Title: VIT_08s0007g06040, glucan endo-1,3-beta-D-glucosidase, Vitis vinifera [F6HLL9]

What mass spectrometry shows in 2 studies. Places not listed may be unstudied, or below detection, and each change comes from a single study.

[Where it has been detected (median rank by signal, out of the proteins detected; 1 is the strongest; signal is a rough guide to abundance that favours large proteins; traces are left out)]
berry skin (Vitis vinifera with Vitis labrusca) | no. 1 of 820 (1 study)
berry skin (Vitis vinifera with Vitis berlandieri with Vitis riparia) | no. 14 of 1000 (1 study)
berry skin | no. 37 of 1000 (1 study)

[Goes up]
veraison vs pre-veraison [berry mesocarp of Niagara Rosada grapevine]: 21-fold (n=3)
post-veraison vs pre-veraison [berry mesocarp of Niagara Rosada grapevine]: 20-fold (n=3)